# Plasmodium falciparum PF3D7_0915700, Cytochrome c oxidase subunit ApiCOX30, putative

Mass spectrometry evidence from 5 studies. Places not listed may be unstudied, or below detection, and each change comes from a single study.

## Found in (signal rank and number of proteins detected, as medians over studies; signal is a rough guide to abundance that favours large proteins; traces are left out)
- stage V gametocytes	#760 of 2300 (1 study)
- gametocytes	#1200 of 4300 (1 study)
- cultured cells	#1500 of 3800 (2 studies, 880 to 2100)
- cultured cells (Plasmodium falciparum with Homo sapiens)	#1400 of 2500 (1 study)

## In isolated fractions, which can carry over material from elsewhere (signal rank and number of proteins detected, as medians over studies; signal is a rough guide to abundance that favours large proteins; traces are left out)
- gametocytes, 35-45% sucrose fraction	#120 of 1700 (1 study)
- gametocytes, 45-60% sucrose fraction	#140 of 1700 (1 study)
- gametocytes, 25-35% sucrose fraction	#300 of 1600 (1 study)

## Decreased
- Plasmodium falciparum gametocytes in cultured human red blood cells | GD1 knockout vs wild type, day 5 | 1.6-fold (n=5)